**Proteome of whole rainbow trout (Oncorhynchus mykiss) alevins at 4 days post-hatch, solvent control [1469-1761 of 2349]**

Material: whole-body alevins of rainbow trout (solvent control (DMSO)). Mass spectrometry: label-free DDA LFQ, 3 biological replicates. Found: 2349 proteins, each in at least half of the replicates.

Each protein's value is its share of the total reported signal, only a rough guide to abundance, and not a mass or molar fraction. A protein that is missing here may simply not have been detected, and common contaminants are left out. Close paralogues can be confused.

| rank | gene or accession | name | share (ppm) | seen in |
| --- | --- | --- | --- | --- |
| 1469 | XP_021462474.1 | cytoskeleton-associated protein 5-like | 8.6 | 3/3 |
| 1470 | XP_021455936.1 | collagen alpha-1(X) chain-like | 8.6 | 3/3 |
| 1471 | XP_021418370.1 | microtubule-associated protein 4-like | 8.6 | 3/3 |
| 1472 | XP_021449350.1 | complement factor D-like | 8.6 | 3/3 |
| 1473 | XP_021433919.1 | metastasis-associated protein MTA2-like isoform X2 | 8.6 | 3/3 |
| 1474 | XP_021455436.1 | prothymosin alpha-A-like isoform X2 | 8.6 | 3/3 |
| 1475 | XP_021465773.1 | plasticin-like | 8.5 | 3/3 |
| 1476 | XP_021460280.1 | dynamin-1-like protein isoform X6 | 8.5 | 3/3 |
| 1477 | XP_021453995.1 | cellular retinoic acid-binding protein 2-like | 8.5 | 3/3 |
| 1478 | XP_021446339.1 | cytochrome c oxidase subunit 5B, mitochondrial-like | 8.5 | 3/3 |
| 1479 | XP_021418332.1 | thioredoxin domain-containing protein 5 | 8.5 | 3/3 |
| 1480 | XP_021472529.1 | ATP-dependent 6-phosphofructokinase, muscle type-like | 8.5 | 3/3 |
| 1481 | XP_021446058.1 | spectrin alpha chain, non-erythrocytic 1-like | 8.5 | 3/3 |
| 1482 | XP_021436592.1 | dystonin-like isoform X4 | 8.5 | 3/3 |
| 1483 | XP_021445521.1 | twinfilin-1-like | 8.5 | 3/3 |
| 1484 | XP_021435312.1 | translin | 8.5 | 3/3 |
| 1485 | XP_021427155.1 | isocitrate dehydrogenase | 8.4 | 3/3 |
| 1486 | XP_021449675.1 | protein S100-A1-like | 8.4 | 3/3 |
| 1487 | XP_021470310.1 | prefoldin subunit 3-like | 8.4 | 3/3 |
| 1488 | XP_021463984.1 | cytochrome c oxidase subunit 7A-related protein, mitochondrial-like | 8.4 | 3/3 |
| 1489 | XP_021429201.1 | sialic acid synthase-like | 8.4 | 3/3 |
| 1490 | XP_021462675.1 | mitochondrial carrier homolog 2-like | 8.4 | 3/3 |
| 1491 | XP_021459077.1 | nardilysin-like | 8.4 | 3/3 |
| 1492 | XP_021422728.1 | troponin C, skeletal muscle-like | 8.3 | 3/3 |
| 1493 | XP_021423645.1 | collagen alpha-1(IX) chain-like | 8.3 | 3/3 |
| 1494 | XP_021420609.1 | gamma-crystallin M2-like isoform X2 | 8.3 | 3/3 |
| 1495 | XP_021446311.1 | hyaluronan and proteoglycan link protein 1 | 8.3 | 3/3 |
| 1496 | XP_021423748.1 | envoplakin-like | 8.2 | 3/3 |
| 1497 | XP_021432823.1 | NADH dehydrogenase [ubiquinone] 1 alpha subcomplex subunit 12 | 8.2 | 3/3 |
| 1498 | XP_021430132.1 | adenylosuccinate synthetase isozyme 1 C | 8.2 | 3/3 |
| 1499 | XP_021476748.1 | alpha-1-antitrypsin-like isoform X12 | 8.2 | 3/3 |
| 1500 | XP_021419491.1 | phenylalanine-4-hydroxylase-like isoform X3 | 8.2 | 3/3 |
| 1501 | XP_021424232.1 | thioredoxin reductase 1, cytoplasmic-like | 8.2 | 3/3 |
| 1502 | XP_021440720.1 | methionine aminopeptidase 1 isoform X2 | 8.2 | 3/3 |
| 1503 | XP_021445390.1 | glycogen debranching enzyme-like isoform X1 | 8.2 | 3/3 |
| 1504 | XP_021436907.1 | mitochondrial import receptor subunit TOM22 homolog | 8.2 | 3/3 |
| 1505 | XP_021470044.1 | RNA-binding protein 4B isoform X1 | 8.2 | 3/3 |
| 1506 | XP_021476301.1 | kinesin-1 heavy chain-like | 8.2 | 3/3 |
| 1507 | XP_021431430.1 | lysosomal acid lipase/cholesteryl ester hydrolase-like | 8.1 | 3/3 |
| 1508 | XP_021466900.1 | testis catalytic subunit of cyclic adenosine 3, 5-monophosphate dependent protein kinase isoform X2 | 8.1 | 3/3 |
| 1509 | XP_021423757.1 | probable ATP-dependent RNA helicase DDX5 isoform X4 | 8.1 | 3/3 |
| 1510 | XP_021426828.1 | UDP-glucose:glycoprotein glucosyltransferase 1-like | 8.1 | 3/3 |
| 1511 | XP_021435883.1 | thioredoxin-dependent peroxide reductase, mitochondrial-like | 8.1 | 3/3 |
| 1512 | XP_021466406.1 | translation machinery-associated protein 7-like | 8.1 | 3/3 |
| 1513 | XP_021469434.1 | coatomer subunit alpha | 8.1 | 3/3 |
| 1514 | XP_021473152.1 | septin-8-A-like isoform X2 | 8.1 | 3/3 |
| 1515 | XP_021453615.1 | calretinin-like | 8.1 | 3/3 |
| 1516 | XP_021431689.1 | eukaryotic elongation factor 2 kinase-like isoform X5 | 8.1 | 3/3 |
| 1517 | XP_021428175.1 | fatty acid-binding protein, heart-like | 8.1 | 3/3 |
| 1518 | XP_021425040.1 | succinate dehydrogenase [ubiquinone] iron-sulfur subunit, mitochondrial | 8 | 3/3 |
| 1519 | XP_021429629.1 | protein transport protein Sec23A | 8 | 3/3 |
| 1520 | Q6UFZ9 | 14-3-3 protein beta/alpha-1 | 8 | 3/3 |
| 1521 | XP_021431557.1 | COP9 signalosome complex subunit 3-like | 8 | 3/3 |
| 1522 | XP_021459278.1 | coatomer subunit epsilon | 8 | 3/3 |
| 1523 | XP_021429046.1 | aminoacyl tRNA synthase complex-interacting multifunctional protein 1 isoform X3 | 8 | 3/3 |
| 1524 | XP_021435170.1 | plastin-2 | 8 | 3/3 |
| 1525 | XP_021459177.1 | U6 snRNA-associated Sm-like protein LSm4 | 8 | 3/3 |
| 1526 | XP_021449721.1 | lamin-A-like | 8 | 3/3 |
| 1527 | XP_021453103.1 | gamma-crystallin M3-like isoform X3 | 8 | 2/3 |
| 1528 | XP_021447508.1 | high mobility group protein B2-like | 7.9 | 3/3 |
| 1529 | XP_021419254.1 | NADH dehydrogenase [ubiquinone] 1 alpha subcomplex subunit 5-like | 7.9 | 3/3 |
| 1530 | XP_021439507.1 | four and a half LIM domains protein 1-like isoform X1 | 7.9 | 3/3 |
| 1531 | XP_021467040.1 | SH3 domain-binding glutamic acid-rich-like protein 3 | 7.9 | 3/3 |
| 1532 | XP_021449925.1 | serum deprivation-response protein-like, partial | 7.9 | 3/3 |
| 1533 | XP_021460888.1 | NAD-dependent malic enzyme, mitochondrial | 7.9 | 3/3 |
| 1534 | XP_021417062.1 | H/ACA ribonucleoprotein complex subunit 1-like | 7.9 | 3/3 |
| 1535 | XP_021435517.1 | fibronectin-like | 7.9 | 3/3 |
| 1536 | XP_021429055.1 | bifunctional 3-phosphoadenosine 5-phosphosulfate synthase 1-like | 7.8 | 3/3 |
| 1537 | XP_021421004.1 | polymerase I and transcript release factor | 7.8 | 3/3 |
| 1538 | XP_021453098.1 | gamma-crystallin M1-like | 7.8 | 3/3 |
| 1539 | XP_021445335.1 | aspartyl/asparaginyl beta-hydroxylase-like isoform X4 | 7.8 | 2/3 |
| 1540 | XP_021424443.1 | prolargin-like | 7.8 | 3/3 |
| 1541 | XP_021441996.1 | programmed cell death protein 5-like | 7.8 | 3/3 |
| 1542 | XP_021447067.1 | lipocalin-like | 7.7 | 3/3 |
| 1543 | XP_021462626.1 | midkine-B-like isoform X2 | 7.7 | 3/3 |
| 1544 | XP_021464252.1 | eukaryotic translation initiation factor 5B-like | 7.7 | 3/3 |
| 1545 | XP_021427733.1 | NADH dehydrogenase [ubiquinone] 1 beta subcomplex subunit 9 | 7.7 | 3/3 |
| 1546 | XP_021423989.1 | spectrin beta chain, non-erythrocytic 1 | 7.7 | 3/3 |
| 1547 | XP_021465500.1 | cell division control protein 42 homolog isoform X2 | 7.7 | 3/3 |
| 1548 | XP_021455197.1 | 60S ribosomal protein L5 | 7.7 | 3/3 |
| 1549 | XP_021434866.1 | aspartate--tRNA ligase, cytoplasmic-like | 7.7 | 3/3 |
| 1550 | XP_021443874.1 | clathrin heavy chain 1-like isoform X5 | 7.6 | 3/3 |
| 1551 | XP_021430707.1 | calpain-3-like | 7.6 | 3/3 |
| 1552 | NP_001118174.1 | SPARC precursor | 7.6 | 3/3 |
| 1553 | XP_021423348.1 | pyrroline-5-carboxylate reductase 1, mitochondrial-like, partial | 7.6 | 3/3 |
| 1554 | XP_021468209.1 | ankyrin-3-like isoform X14 | 7.6 | 3/3 |
| 1555 | XP_021422250.1 | serine/arginine-rich splicing factor 6-like | 7.6 | 3/3 |
| 1556 | XP_021433026.1 | filamin-C-like | 7.6 | 3/3 |
| 1557 | XP_021460191.1 | desmoplakin-like isoform X2 | 7.5 | 3/3 |
| 1558 | NP_001117675.1 | branched-chain alpha-keto acid lipoamide acyltransferase | 7.5 | 3/3 |
| 1559 | XP_021464942.1 | rho-related GTP-binding protein RhoA-D | 7.5 | 3/3 |
| 1560 | XP_021417106.1 | dihydropteridine reductase-like | 7.5 | 3/3 |
| 1561 | XP_021472273.1 | basement membrane-specific heparan sulfate proteoglycan core protein-like | 7.5 | 3/3 |
| 1562 | XP_021420464.1 | protein phosphatase 1B-like | 7.5 | 3/3 |
| 1563 | XP_021437987.1 | alpha-2-macroglobulin-like | 7.4 | 3/3 |
| 1564 | XP_021436889.1 | aconitate hydratase, mitochondrial-like | 7.4 | 3/3 |
| 1565 | XP_021415580.1 | transformer-2 protein homolog alpha-like | 7.4 | 3/3 |
| 1566 | XP_021441791.1 | uncharacterized protein LOC110506477 | 7.4 | 3/3 |
| 1567 | XP_021451721.1 | U6 snRNA-associated Sm-like protein LSm8 | 7.4 | 3/3 |
| 1568 | XP_021458101.1 | surfeit locus protein 4-like | 7.4 | 3/3 |
| 1569 | XP_021465625.1 | proliferation-associated protein 2G4-like | 7.4 | 3/3 |
| 1570 | XP_021441817.1 | cytochrome c oxidase subunit 5A, mitochondrial-like | 7.4 | 3/3 |
| 1571 | XP_021426697.1 | ATP-dependent RNA helicase DDX3X-like isoform X3 | 7.4 | 3/3 |
| 1572 | XP_021423362.1 | structural maintenance of chromosomes protein 3 | 7.3 | 3/3 |
| 1573 | NP_001117791.1 | RH1 opsin | 7.3 | 3/3 |
| 1574 | XP_021466283.1 | calcium/calmodulin-dependent protein kinase type II subunit gamma isoform X5 | 7.3 | 3/3 |
| 1575 | XP_021435906.1 | insulin-degrading enzyme-like isoform X3 | 7.3 | 3/3 |
| 1576 | XP_021442850.1 | sodium/potassium-transporting ATPase subunit beta-3-like | 7.3 | 3/3 |
| 1577 | XP_021452438.1 | regulator of chromosome condensation-like | 7.3 | 3/3 |
| 1578 | XP_021452957.1 | UDP-glucose:glycoprotein glucosyltransferase 2-like | 7.3 | 3/3 |
| 1579 | XP_021421264.1 | delta-1-pyrroline-5-carboxylate synthase-like isoform X2 | 7.3 | 3/3 |
| 1580 | XP_021432877.1 | myosin-binding protein C, slow-type isoform X18 | 7.3 | 3/3 |
| 1581 | XP_021432326.1 | peptidyl-prolyl cis-trans isomerase A-like | 7.3 | 3/3 |
| 1582 | XP_021439445.1 | eukaryotic peptide chain release factor subunit 1-like | 7.3 | 3/3 |
| 1583 | XP_021415623.1 | cytochrome b-c1 complex subunit 7-like | 7.2 | 3/3 |
| 1584 | XP_021434507.1 | NADP-dependent malic enzyme-like | 7.2 | 3/3 |
| 1585 | XP_021478424.1 | fructose-1,6-bisphosphatase 1-like | 7.2 | 3/3 |
| 1586 | XP_021470401.1 | astrocytic phosphoprotein PEA-15-like | 7.2 | 3/3 |
| 1587 | XP_021445804.1 | transcription factor BTF3 homolog 4-like | 7.2 | 3/3 |
| 1588 | XP_021448848.1 | galactose-specific lectin nattectin-like | 7.2 | 3/3 |
| 1589 | XP_021446588.1 | argininosuccinate synthase | 7.2 | 3/3 |
| 1590 | XP_021477723.1 | inactive carboxypeptidase-like protein X2 | 7.1 | 3/3 |
| 1591 | NP_001154170.1 | Prefoldin subunit 1 | 7.1 | 3/3 |
| 1592 | XP_021422205.1 | inosine-5-monophosphate dehydrogenase 2-like isoform X2 | 7.1 | 3/3 |
| 1593 | XP_021423846.1 | calcineurin subunit B type 1 | 7.1 | 3/3 |
| 1594 | XP_021423391.1 | ATPase asna1-like | 7.1 | 3/3 |
| 1595 | XP_021474973.1 | NADH dehydrogenase [ubiquinone] iron-sulfur protein 8, mitochondrial-like isoform X2 | 7.1 | 3/3 |
| 1596 | XP_021444097.1 | von Willebrand factor A domain-containing protein 5A-like isoform X7 | 7.1 | 3/3 |
| 1597 | XP_021476060.1 | lipocalin-like | 7.1 | 3/3 |
| 1598 | XP_021461352.1 | filamin-C-like | 7 | 3/3 |
| 1599 | XP_021412742.1 | hexokinase-1-like | 7 | 3/3 |
| 1600 | XP_021469565.1 | calcium-binding mitochondrial carrier protein Aralar1-like | 7 | 3/3 |
| 1601 | XP_021419904.1 | staphylococcal nuclease domain-containing protein 1-like | 7 | 3/3 |
| 1602 | XP_021430507.1 | isovaleryl-CoA dehydrogenase, mitochondrial | 7 | 3/3 |
| 1603 | XP_021415473.1 | serine/arginine-rich splicing factor 6-like | 7 | 3/3 |
| 1604 | XP_021471281.1 | fibrillin-2-like | 7 | 3/3 |
| 1605 | XP_021422972.1 | integrin beta-4-like | 7 | 3/3 |
| 1606 | XP_021422884.1 | microtubule-associated protein RP/EB family member 1-like isoform X2 | 7 | 3/3 |
| 1607 | XP_021427782.1 | T-complex protein 1 subunit gamma | 7 | 3/3 |
| 1608 | XP_021437562.1 | serine/threonine-protein phosphatase 2A 65 kDa regulatory subunit A beta isoform | 7 | 3/3 |
| 1609 | XP_021460167.1 | DNA replication licensing factor MCM3 | 7 | 3/3 |
| 1610 | XP_021480215.1 | adenylosuccinate lyase-like | 6.9 | 3/3 |
| 1611 | XP_021429310.1 | microsomal triglyceride transfer protein-like | 6.9 | 3/3 |
| 1612 | XP_021471280.1 | lens fiber major intrinsic protein-like | 6.9 | 3/3 |
| 1613 | XP_021412923.1 | beta-2-glycoprotein 1-like | 6.9 | 3/3 |
| 1614 | XP_021477306.1 | transcobalamin-2 | 6.9 | 3/3 |
| 1615 | XP_021416850.1 | sorting nexin-12 isoform X2 | 6.9 | 3/3 |
| 1616 | XP_021460552.1 | mitochondrial import receptor subunit TOM70 | 6.8 | 3/3 |
| 1617 | XP_021448541.1 | heme oxygenase 2-like | 6.8 | 3/3 |
| 1618 | XP_021418259.1 | gamma-crystallin N-B | 6.8 | 3/3 |
| 1619 | XP_021433817.1 | coronin-1B-like | 6.8 | 3/3 |
| 1620 | XP_021469842.1 | NADH dehydrogenase [ubiquinone] 1 beta subcomplex subunit 3 | 6.8 | 3/3 |
| 1621 | XP_021414717.1 | mitochondrial dicarboxylate carrier-like | 6.8 | 2/3 |
| 1622 | XP_021465982.1 | serine/arginine-rich splicing factor 3-like | 6.7 | 3/3 |
| 1623 | XP_021466984.1 | thrombospondin-1-like | 6.7 | 3/3 |
| 1624 | XP_021445580.1 | nucleolin-like isoform X3 | 6.7 | 3/3 |
| 1625 | XP_021454929.1 | kininogen-1-like | 6.7 | 3/3 |
| 1626 | XP_021447287.1 | apolipoprotein C-II-like | 6.7 | 3/3 |
| 1627 | XP_021425787.1 | dynactin subunit 2 | 6.7 | 3/3 |
| 1628 | XP_021428252.1 | inactive phospholipase C-like protein 2 isoform X3 | 6.7 | 3/3 |
| 1629 | XP_021459822.1 | lysosome-associated membrane glycoprotein 3-like | 6.7 | 3/3 |
| 1630 | XP_021444546.1 | far upstream element-binding protein 3-like isoform X3 | 6.7 | 3/3 |
| 1631 | XP_021454535.1 | troponin I, fast skeletal muscle-like | 6.7 | 3/3 |
| 1632 | XP_021471945.1 | leucine-rich repeat-containing protein 47 | 6.7 | 3/3 |
| 1633 | NP_001165333.1 | myoglobin | 6.6 | 3/3 |
| 1634 | XP_021439195.1 | long-chain-fatty-acid--CoA ligase 1-like | 6.6 | 3/3 |
| 1635 | NP_001166002.1 | glutamate dehydrogenase 3 | 6.6 | 2/3 |
| 1636 | XP_021438665.1 | prefoldin subunit 6 isoform X1 | 6.6 | 3/3 |
| 1637 | XP_021438280.1 | replication protein A 70 kDa DNA-binding subunit-like isoform X4 | 6.6 | 3/3 |
| 1638 | XP_021436630.1 | glutathione S-transferase 3-like | 6.6 | 3/3 |
| 1639 | XP_021471368.1 | inosine-5-monophosphate dehydrogenase 2-like | 6.6 | 3/3 |
| 1640 | XP_021458966.1 | actin-like protein 6A isoform X2 | 6.6 | 3/3 |
| 1641 | XP_021439856.1 | glutathione S-transferase P-like | 6.6 | 3/3 |
| 1642 | XP_021475120.1 | general vesicular transport factor p115-like | 6.6 | 3/3 |
| 1643 | XP_021465521.1 | prolyl 3-hydroxylase 1-like isoform X2 | 6.6 | 3/3 |
| 1644 | XP_021439836.1 | transmembrane protein 33-like | 6.5 | 3/3 |
| 1645 | XP_021476587.1 | uncharacterized protein LOC110535707 isoform X2 | 6.5 | 3/3 |
| 1646 | XP_021465072.1 | prothymosin alpha-like | 6.5 | 3/3 |
| 1647 | XP_021451668.1 | myelin basic protein-like isoform X3 | 6.5 | 3/3 |
| 1648 | XP_021479750.1 | S-phase kinase-associated protein 1 | 6.5 | 3/3 |
| 1649 | XP_021452828.1 | calcium-binding mitochondrial carrier protein Aralar1-like isoform X3 | 6.5 | 3/3 |
| 1650 | XP_021462486.1 | src substrate cortactin-like isoform X3 | 6.5 | 3/3 |
| 1651 | XP_021479226.1 | peptidyl-tRNA hydrolase 2, mitochondrial-like | 6.5 | 3/3 |
| 1652 | XP_021414710.1 | actin-related protein 2/3 complex subunit 1A-like | 6.5 | 3/3 |
| 1653 | XP_021463107.1 | cleavage and polyadenylation specificity factor subunit 5-like | 6.5 | 3/3 |
| 1654 | XP_021412922.1 | beta-2-glycoprotein 1-like | 6.4 | 3/3 |
| 1655 | XP_021463694.1 | troponin T, fast skeletal muscle isoforms-like | 6.4 | 2/3 |
| 1656 | XP_021464514.1 | septin-10-like isoform X5 | 6.4 | 3/3 |
| 1657 | XP_021445033.1 | myosin-6 | 6.4 | 3/3 |
| 1658 | XP_021467280.1 | proteasome subunit alpha type-6-like | 6.4 | 3/3 |
| 1659 | XP_021418365.1 | myosin-7 | 6.4 | 3/3 |
| 1660 | XP_021439097.1 | neutral alpha-glucosidase AB-like isoform X2 | 6.4 | 3/3 |
| 1661 | XP_021462620.1 | lysosomal acid phosphatase isoform X2 | 6.3 | 3/3 |
| 1662 | XP_021416501.1 | casein kinase I isoform X13 | 6.3 | 3/3 |
| 1663 | XP_021473222.1 | heterogeneous nuclear ribonucleoprotein H-like isoform X4 | 6.3 | 3/3 |
| 1664 | XP_021447460.1 | plastin-3-like, partial | 6.3 | 3/3 |
| 1665 | XP_021480692.1 | glutaryl-CoA dehydrogenase, mitochondrial-like | 6.3 | 3/3 |
| 1666 | XP_021466040.1 | fibromodulin-like | 6.3 | 3/3 |
| 1667 | XP_021456268.1 | adenylosuccinate synthetase isozyme 1 B | 6.2 | 3/3 |
| 1668 | XP_021479096.1 | guanine nucleotide-binding protein G(I)/G(S)/G(T) subunit beta-2-like | 6.2 | 3/3 |
| 1669 | XP_021471515.1 | procollagen-lysine,2-oxoglutarate 5-dioxygenase 1 isoform X2 | 6.2 | 3/3 |
| 1670 | XP_021473068.1 | 14-3-3 protein gamma-1-like | 6.1 | 3/3 |
| 1671 | XP_021428529.1 | collagen alpha-1(IX) chain-like | 6.1 | 3/3 |
| 1672 | XP_021440702.1 | cell division cycle 5-like protein isoform X1 | 6.1 | 3/3 |
| 1673 | XP_021454611.1 | protein TsetseEP-like | 6.1 | 3/3 |
| 1674 | XP_021423720.1 | group XIIB secretory phospholipase A2-like protein isoform X2 | 6.1 | 3/3 |
| 1675 | NP_001117786.1 | glutamine synthetase | 6.1 | 3/3 |
| 1676 | XP_021474338.1 | tenascin-R-like | 6 | 3/3 |
| 1677 | XP_021458680.1 | thrombospondin-4-B-like | 6 | 3/3 |
| 1678 | XP_021478308.1 | alpha-adducin-like | 6 | 3/3 |
| 1679 | XP_021427361.1 | chloride intracellular channel protein 1-like | 6 | 3/3 |
| 1680 | XP_021441355.1 | glycine N-methyltransferase | 6 | 3/3 |
| 1681 | XP_021430467.1 | tryptophan--tRNA ligase, cytoplasmic | 6 | 3/3 |
| 1682 | XP_021445404.1 | nucleoprotein TPR-like isoform X2 | 6 | 3/3 |
| 1683 | XP_021412317.1 | xaa-Pro aminopeptidase 1 | 6 | 3/3 |
| 1684 | XP_021460603.1 | endothelial differentiation-related factor 1 homolog isoform X2 | 5.9 | 3/3 |
| 1685 | XP_021453638.1 | mitochondrial pyruvate carrier 2-like | 5.9 | 3/3 |
| 1686 | XP_021428691.1 | coagulation factor VII-like, partial | 5.9 | 3/3 |
| 1687 | XP_021467655.1 | beta-taxilin | 5.9 | 3/3 |
| 1688 | XP_021440938.1 | serine/threonine-protein kinase VRK1-like isoform X2 | 5.9 | 3/3 |
| 1689 | XP_021470881.1 | phospholipase A-2-activating protein-like | 5.9 | 3/3 |
| 1690 | XP_021413683.1 | ran GTPase-activating protein 1-like isoform X2 | 5.8 | 3/3 |
| 1691 | XP_021426004.1 | mitochondrial carnitine/acylcarnitine carrier protein | 5.8 | 3/3 |
| 1692 | XP_021437783.1 | neuromodulin-like | 5.8 | 3/3 |
| 1693 | XP_021429397.1 | cathepsin B-like | 5.8 | 3/3 |
| 1694 | XP_021413739.1 | NADH dehydrogenase [ubiquinone] 1 alpha subcomplex subunit 6-like | 5.7 | 3/3 |
| 1695 | XP_021467829.1 | clathrin coat assembly protein AP180-like isoform X4 | 5.7 | 3/3 |
| 1696 | XP_021423572.1 | myosin-9-like | 5.7 | 3/3 |
| 1697 | XP_021437753.1 | adapter molecule crk-like | 5.7 | 3/3 |
| 1698 | XP_021477319.1 | AP-1 complex subunit beta-1 isoform X3 | 5.7 | 3/3 |
| 1699 | XP_021419111.1 | calumenin-A-like isoform X2 | 5.7 | 3/3 |
| 1700 | XP_021467625.1 | plasminogen-like | 5.7 | 3/3 |
| 1701 | XP_021476655.1 | pescadillo homolog | 5.7 | 3/3 |
| 1702 | XP_021477092.1 | dihydropyrimidinase-related protein 2-like | 5.6 | 3/3 |
| 1703 | XP_021413208.1 | heat shock protein Hsp-16.1/Hsp-16.11-like | 5.6 | 3/3 |
| 1704 | XP_021460375.1 | complement factor H-like | 5.6 | 3/3 |
| 1705 | XP_021442863.1 | probable signal peptidase complex subunit 2 | 5.6 | 3/3 |
| 1706 | XP_021414548.1 | cytosolic 5-nucleotidase 3 isoform X2 | 5.6 | 3/3 |
| 1707 | XP_021414215.1 | dynamin-2 isoform X15 | 5.6 | 3/3 |
| 1708 | XP_021430495.1 | V-type proton ATPase subunit E 1-like | 5.6 | 3/3 |
| 1709 | XP_021469507.1 | proteasome subunit beta type-5-like | 5.6 | 3/3 |
| 1710 | XP_021415826.1 | anterior gradient protein 2 homolog | 5.5 | 3/3 |
| 1711 | XP_021443246.1 | phosphatidylinositol transfer protein alpha isoform-like | 5.5 | 3/3 |
| 1712 | XP_021465288.1 | succinate--CoA ligase | 5.5 | 3/3 |
| 1713 | XP_021419751.1 | dnaJ homolog subfamily C member 2 | 5.5 | 3/3 |
| 1714 | XP_021428114.1 | programmed cell death 6-interacting protein isoform X3 | 5.5 | 3/3 |
| 1715 | XP_021459237.1 | NADH dehydrogenase [ubiquinone] 1 alpha subcomplex subunit 7 | 5.5 | 3/3 |
| 1716 | XP_021438905.1 | ES1 protein homolog, mitochondrial-like | 5.5 | 3/3 |
| 1717 | XP_021468591.1 | prolyl-tRNA synthetase associated domain-containing protein 1-like | 5.5 | 3/3 |
| 1718 | XP_021470969.1 | ependymin-like | 5.5 | 3/3 |
| 1719 | NP_001153967.1 | C type lectin receptor B | 5.5 | 3/3 |
| 1720 | XP_021472422.1 | coatomer subunit zeta-1-like isoform X6 | 5.4 | 3/3 |
| 1721 | XP_021424525.1 | septin-7-like isoform X3 | 5.4 | 3/3 |
| 1722 | XP_021475450.1 | la-related protein 1-like | 5.4 | 3/3 |
| 1723 | XP_021471291.1 | probable ATP-dependent RNA helicase DDX23 | 5.4 | 3/3 |
| 1724 | XP_021425048.1 | microfibrillar-associated protein 2-like isoform X4 | 5.4 | 3/3 |
| 1725 | XP_021416413.1 | protein S100-A11-like isoform X2 | 5.4 | 3/3 |
| 1726 | XP_021418911.1 | high mobility group-T protein-like | 5.4 | 3/3 |
| 1727 | XP_021439881.1 | protein ATP1B4-like | 5.4 | 3/3 |
| 1728 | XP_021462282.1 | uncharacterized protein LOC110526026 | 5.4 | 3/3 |
| 1729 | XP_021466398.1 | U6 snRNA-associated Sm-like protein LSm3 | 5.4 | 3/3 |
| 1730 | XP_021430535.1 | matrilin-3-like isoform X4 | 5.4 | 3/3 |
| 1731 | XP_021458043.1 | delta-aminolevulinic acid dehydratase-like | 5.3 | 3/3 |
| 1732 | XP_021437325.1 | EH domain-containing protein 2 isoform X3 | 5.3 | 3/3 |
| 1733 | XP_021469885.1 | zinc finger protein 883-like | 5.3 | 3/3 |
| 1734 | XP_021437614.1 | U1 small nuclear ribonucleoprotein A-like | 5.3 | 3/3 |
| 1735 | XP_021471301.1 | glucose-6-phosphate 1-dehydrogenase isoform X7 | 5.3 | 3/3 |
| 1736 | XP_021458782.1 | protein AMBP-like | 5.3 | 3/3 |
| 1737 | XP_021425770.1 | ATP-dependent RNA helicase DDX19A-like | 5.3 | 3/3 |
| 1738 | XP_021418895.1 | AP-2 complex subunit mu isoform X4 | 5.3 | 3/3 |
| 1739 | XP_021445803.1 | thioredoxin domain-containing protein 12 | 5.3 | 3/3 |
| 1740 | XP_021445138.1 | target of EGR1 protein 1-like | 5.3 | 3/3 |
| 1741 | XP_021449500.1 | SWI/SNF complex subunit SMARCC1 | 5.3 | 3/3 |
| 1742 | mt-co1 | Cytochrome c oxidase subunit 1 | 5.2 | 3/3 |
| 1743 | XP_021439517.1 | RNA-binding motif protein, X chromosome-like isoform X2 | 5.2 | 3/3 |
| 1744 | XP_021448979.1 | interleukin enhancer-binding factor 2 homolog | 5.2 | 3/3 |
| 1745 | XP_021454938.1 | methylcrotonoyl-CoA carboxylase subunit alpha, mitochondrial-like isoform X2 | 5.2 | 3/3 |
| 1746 | XP_021455239.1 | calumenin-B isoform X2 | 5.2 | 3/3 |
| 1747 | XP_021443416.1 | structural maintenance of chromosomes protein 4-like isoform X2 | 5.2 | 3/3 |
| 1748 | XP_021476727.1 | ubiquitin-associated protein 2-like | 5.2 | 3/3 |
| 1749 | XP_021425714.1 | immunoglobulin-like and fibronectin type III domain-containing protein 1 isoform X6 | 5.2 | 3/3 |
| 1750 | XP_021468128.1 | pre-mRNA-processing factor 39-like | 5.2 | 3/3 |
| 1751 | XP_021469987.1 | collagen alpha-1(XI) chain-like | 5.2 | 3/3 |
| 1752 | NP_001117855.1 | chitinase precursor | 5.2 | 3/3 |
| 1753 | XP_021428899.1 | von Willebrand factor A domain-containing protein 7-like | 5.1 | 3/3 |
| 1754 | XP_021477946.1 | methylcrotonoyl-CoA carboxylase beta chain, mitochondrial | 5.1 | 3/3 |
| 1755 | XP_021481694.1 | ubiquitin carboxyl-terminal hydrolase 7-like | 5.1 | 3/3 |
| 1756 | XP_021424676.1 | aminopeptidase B isoform X1 | 5.1 | 3/3 |
| 1757 | XP_021453128.1 | protein disulfide-isomerase A5-like | 5.1 | 3/3 |
| 1758 | XP_021465656.1 | guanine nucleotide-binding protein G(i) subunit alpha-2-like | 5.1 | 3/3 |
| 1759 | XP_021451128.1 | complement C3-like | 5 | 3/3 |
| 1760 | XP_021434025.1 | N-acetylgalactosamine kinase | 5 | 3/3 |
| 1761 | XP_021480764.1 | polymerase delta-interacting protein 3-like isoform X3 | 5 | 3/3 |